# Compounds identified by LC-MS/MS in semolina flour (Triticum durum)

Semolina is coarse flour milled from durum wheat. A sample was extracted with ethanol and analysed using reversed-phase liquid chromatography with positive-mode tandem mass spectrometry. Compounds were identified by matching fragment spectra to libraries, which recovers only a small subset of the food's chemistry.

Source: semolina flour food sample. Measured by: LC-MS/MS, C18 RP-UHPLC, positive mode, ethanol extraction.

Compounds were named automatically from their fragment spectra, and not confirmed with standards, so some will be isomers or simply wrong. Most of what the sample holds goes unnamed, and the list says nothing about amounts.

- Enniatin B
- Glycerophosphocholine
- Lumichrome
- Phenylalanine
- Riboflavin
- Sinapine
- Tetrahydroharman-3-carboxylic acid
- Tryptophan
- Tyrosine

Enniatin B is a cyclic depsipeptide mycotoxin made by Fusarium fungi and is a frequent low-level contaminant of wheat, so its detection points to fungal presence on the grain, not a wheat metabolite. Tetrahydroharman-3-carboxylic acid is a beta-carboline that forms from tryptophan in foods, and riboflavin is accompanied by its photodegradation product lumichrome.